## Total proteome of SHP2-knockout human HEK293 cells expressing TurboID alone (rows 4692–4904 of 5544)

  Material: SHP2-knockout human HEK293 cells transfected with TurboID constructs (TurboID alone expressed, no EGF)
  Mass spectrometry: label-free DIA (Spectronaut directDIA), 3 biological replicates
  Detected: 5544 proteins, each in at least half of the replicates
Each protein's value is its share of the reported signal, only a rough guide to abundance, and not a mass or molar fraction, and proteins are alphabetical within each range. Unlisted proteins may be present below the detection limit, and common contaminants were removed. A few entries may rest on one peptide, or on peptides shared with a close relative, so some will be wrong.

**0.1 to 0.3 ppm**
  ABT1 [Q9ULW3]
  AEBP2 [Q6ZN18]
  AIDA [Q96BJ3]
  ANKS1A [Q92625]
  APLP2 [Q06481]
  ARFRP1 [Q13795]
  ARHGEF12 [Q9NZN5]
  ARID3B [Q8IVW6]
  ARL15 [Q9NXU5]
  ARPC1A [Q92747]
  ATG101 [Q9BSB4]
  ATG16L1 [Q676U5]
  ATP11A [P98196]
  ATP1A4 [Q13733]
  ATP5PF [P18859]
  BACH1 [O14867]
  BCR [P11274]
  C11orf54 [Q9H0W9]
  C6orf136 [Q5SQH8]
  CALM1/CALM2/CALM3 [P0DP23]
  CCDC168 [Q8NDH2]
  CCDC86 [Q9H6F5]
  CD40 [P25942]
  CD99 [P14209]
  CDAN1 [Q8IWY9]
  CDH15 [P55291]
  CDH3 [P22223]
  CDK16 [Q00536]
  CDT1 [Q9H211]
  CEP78 [Q5JTW2]
  CIT [O14578]
  CKM [P06732]
  CLASRP [Q8N2M8]
  CMC4 [P56277]
  COMMD2 [Q86X83]
  COP1 [Q8NHY2]
  CPE [P16870]
  CPQ [Q9Y646]
  CRCT1 [Q9UGL9]
  CRYZL1 [O95825]
  DCAF16 [Q9NXF7]
  DCAF6 [Q58WW2]
  DCUN1D4 [Q92564]
  DDHD2 [O94830]
  DHRS11 [Q6UWP2]
  DHX37 [Q8IY37]
  DNAJB6 [O75190]
  DNM1 [Q05193]
  DNMT3A [Q9Y6K1]
  DOCK4 [Q8N1I0]
  DOP1A [Q5JWR5]
  DYRK1A [Q13627]
  EGFL7 [Q9UHF1]
  EIF4E3 [Q8N5X7]
  EMC6 [Q9BV81]
  EML3 [Q32P44]
  EPB41L4B/EPB41L5 [Q9H329]
  ETFRF1 [Q6IPR1]
  FAM49A [C9IYV6]
  FARP1 [Q9Y4F1]
  FBXO2 [Q9UK22]
  FRMD8 [Q9BZ67]
  GDPGP1 [Q6ZNW5]
  GEMIN8 [Q9NWZ8]
  GK [P32189]
  GLT8D1 [Q68CQ7]
  GNA14 [O95837]
  GPRIN1 [Q7Z2K8]
  GTF2E2 [P29084]
  GTSE1 [Q9NYZ3]
  H1-6 [P22492]
  HIRIP3 [Q9BW71]
  HLCS [P50747]
  HPS6 [Q86YV9]
  IFIT5 [Q13325]
  INPPL1 [O15357]
  INTS6 [Q9UL03]
  INTS8 [Q75QN2]
  IPO13 [O94829]
  ITCH [Q96J02]
  KCTD17 [Q8N5Z5]
  KDM4B [A0A0C4DFL8]
  KHDRBS3 [O75525]
  KIF13B [Q9NQT8]
  KIF14 [Q15058]
  KIF7 [Q2M1P5]
  LCMT2 [O60294]
  LEPROTL1 [O95214]
  LRRC57 [Q8N9N7]
  LSM8 [O95777]
  MANBAL [Q9NQG1]
  MAP2 [P11137]
  MARK4 [Q96L34]
  MECP2 [P51608]
  MEF2C [A0A0D9SFD0]
  METTL3 [Q86U44]
  MFSD14B [Q5SR56]
  MICU1 [Q9BPX6]
  MICU2 [Q8IYU8]
  MKLN1 [Q9UL63]
  MTCL2 [O94964]
  MTMR12 [Q9C0I1]
  MYO19 [Q96H55]
  MYO9B [Q13459]
  MZT2B/MZT2A [Q6NZ67]
  NCBP2AS2 [Q69YL0]
  NCOR1 [O75376]
  NDUFAF6 [Q330K2]
  NEXN [Q0ZGT2]
  NFATC2IP [Q8NCF5]
  NOB1 [Q9ULX3]
  NPAT [Q14207]
  NQO2 [P16083]
  NRGN [Q92686]
  NUDCD3 [Q8IVD9]
  OMA1 [Q96E52]
  OSGEPL1 [Q9H4B0]
  OTULIN [Q96BN8]
  PACSIN1 [Q9BY11]
  PAG1 [Q9NWQ8]
  PARG [Q86W56]
  PAXIP1 [Q6ZW49]
  PDE4DIP [Q5VU43]
  PFDN5 [Q99471]
  PHACTR2 [O75167]
  PIGU [Q9H490]
  PIP5K1A [Q99755]
  PISD [Q9UG56]
  PKP1 [Q13835]
  PLEKHA4 [Q9H4M7]
  PMF1 [Q6P1K2]
  PRUNE1 [Q86TP1]
  PSIP1 [O75475]
  PTER [Q96BW5]
  PTPN3 [P26045]
  PTTG1IP [P53801]
  RAB2B [Q8WUD1]
  RBMS2 [Q15434]
  RELCH [Q9P260]
  RFLNB [Q8N5W9]
  RINT1 [Q6NUQ1]
  RIOX2 [Q8IUF8]
  RNF167 [Q9H6Y7]
  RPAIN [Q86UA6]
  RUFY2 [Q8WXA3]
  RUSC1 [A0A087WW20]
  RUSF1 [Q96GQ5]
  SAFB2 [Q14151]
  SCLY [Q96I15]
  SEMG2 [Q02383]
  SERPINB7 [O75635]
  SETD7 [Q8WTS6]
  SIN3B [O75182]
  SLC25A48 [Q6ZT89]
  SLC4A2 [P04920]
  SLC7A6 [Q92536]
  SMIM1 [B2RUZ4]
  SMUG1 [Q53HV7]
  SNAP47 [Q5SQN1]
  SNX30 [Q5VWJ9]
  SOX3 [P41225]
  SPARC [P09486]
  SPAST [Q9UBP0]
  STAT6 [P42226]
  STK10 [O94804]
  STK38L [Q9Y2H1]
  STRA6 [Q9BX79]
  STX17 [P56962]
  SYK [P43405]
  SYNE1 [Q8NF91]
  TACC3 [Q9Y6A5]
  TADA3 [O75528]
  TAF12 [Q16514]
  TAFAZZIN [Q16635]
  TBC1D23 [Q9NUY8]
  TCF20 [Q9UGU0]
  TENM3 [Q9P273]
  TERF2IP [Q9NYB0]
  TGM2 [P21980]
  THAP4 [Q8WY91]
  TIPIN [Q9BVW5]
  TLCD3A [Q8TBR7]
  TLN2 [Q9Y4G6]
  TM7SF2 [O76062]
  TMEM177 [Q53S58]
  TMEM35A [Q53FP2]
  TOP1MT [Q969P6]
  TRAPPC6B [Q86SZ2]
  TRIM29 [Q14134]
  TRIM32 [Q13049]
  TRMT2A [Q8IZ69]
  TRMT5 [Q32P41]
  TSSC4 [Q9Y5U2]
  TTC1 [Q99614]
  TTC5 [Q8N0Z6]
  TTK [P33981]
  UBE2G2 [P60604]
  UBE2L6 [O14933]
  USP8 [P40818]
  UTP15 [Q8TED0]
  UTP18 [Q9Y5J1]
  VMA21 [Q3ZAQ7]
  VPS13A [Q96RL7]
  VPS16 [Q9H269]
  VPS39 [Q96JC1]
  WDR41 [Q9HAD4]
  WDR83OS [Q9Y284]
  WRAP53 [Q9BUR4]
  YIPF4 [Q9BSR8]
  YPEL5 [P62699]
  ZFYVE26 [Q68DK2]
  ZNF654 [Q8IZM8]
  ZSCAN12 [O43309]